## cfd, Complement factor D (adipsin), Danio rerio [Q6DBS8]

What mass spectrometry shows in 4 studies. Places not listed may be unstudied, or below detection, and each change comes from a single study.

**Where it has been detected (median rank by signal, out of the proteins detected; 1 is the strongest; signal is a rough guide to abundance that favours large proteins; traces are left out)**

atrium | no. 1000 of 5300 (1 study)
ventricle | no. 1900 of 5000 (1 study)
larval trunk | no. 2500 of 5700 (1 study)
sperm | no. 2400 of 4700 (1 study)
embryo | no. 2500 of 3800 (1 study)